Macaca mulatta HSDL2 (Hydroxysteroid dehydrogenase-like protein 2)

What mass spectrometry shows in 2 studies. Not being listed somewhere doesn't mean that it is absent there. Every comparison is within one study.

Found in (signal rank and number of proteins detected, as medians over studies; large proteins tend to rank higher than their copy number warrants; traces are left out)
  adrenal gland  no. 310 of 7100 (1 study)
  heart  no. 380 of 3300 (1 study)
  liver  no. 510 of 4900 (1 study)
  kidney  no. 640 of 5900 (1 study)
  thymus  no. 770 of 6800 (1 study)
  hypothalamus  no. 1100 of 6100 (1 study)
  ovary  no. 980 of 4400 (1 study)
  duodenum  no. 1200 of 5900 (1 study)
  pancreas  no. 1200 of 5300 (1 study)
  skin of back  no. 1300 of 5300 (1 study)
  cecum  no. 1500 of 6500 (1 study)
  hippocampus  no. 1400 of 5800 (1 study)
  ileocecum  no. 1400 of 5300 (1 study)
  lung  no. 1500 of 6200 (1 study)
  superior temporal gyrus  no. 1500 of 6000 (1 study)
  fallopian tube  no. 1600 of 6400 (1 study)
  frontal pole  no. 1700 of 6000 (1 study)
  stomach  no. 1800 of 6600 (1 study)
  skeletal muscle  no. 1000 of 2000 (1 study)
  primary visual cortex  no. 820 of 1200 (1 study)
  supramarginal gyrus  no. 1900 of 6200 (1 study)
  carotid artery  no. 1600 of 4500 (1 study)
  entorhinal cortex  no. 880 of 1300 (1 study)
  thyroid gland  no. 1900 of 5000 (1 study)
  uterus  no. 2200 of 4800 (1 study)
  spleen  no. 2600 of 6400 (1 study)
  facial skin  no. 1900 of 3400 (1 study)
  aortic arch  no. 2300 of 4800 (1 study)
  femoral artery  no. 2200 of 3500 (1 study)
  pituitary gland  no. 3700 of 7200 (1 study)